**Bacillus subtilis yvaG (Uncharacterized oxidoreductase YvaG)**

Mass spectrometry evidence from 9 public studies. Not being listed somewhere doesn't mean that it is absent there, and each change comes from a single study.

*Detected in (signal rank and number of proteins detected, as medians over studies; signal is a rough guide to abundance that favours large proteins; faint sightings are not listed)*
- spores: no. 460 of 1500 (2 studies, 360 to 560)
- spores and germinating cells: no. 480 of 1500 (1 study)
- cultured cells: no. 990 of 1700 (4 studies, 610 to 1500)
- pellicle biofilm: no. 1300 of 2500 (1 study)

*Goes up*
- 3% ethanol (60 min) vs untreated, in Bacillus subtilis PY79 wild-type cells: 2.3-fold (n=3)
- 3% ethanol (60 min) vs untreated, in rsbRA/rsbS stop-codon strain, in Bacillus subtilis PY79 cells with stop codons in rsbRA and rsbS and deletion of other stressosome components: 5.6-fold (n=3)
- transition phase vs late exponential phase, (p)ppGpp0 mutant, in Bacillus subtilis 168 cells grown in LB: 2.1-fold (n=4)
- 20 h vs 8 h of biofilm growth, in pellicle biofilm of Bacillus subtilis NCIB 3610: 2.2-fold (n=3)
- 32 h vs 8 h of biofilm growth, in pellicle biofilm of Bacillus subtilis NCIB 3610: 2-fold (n=3)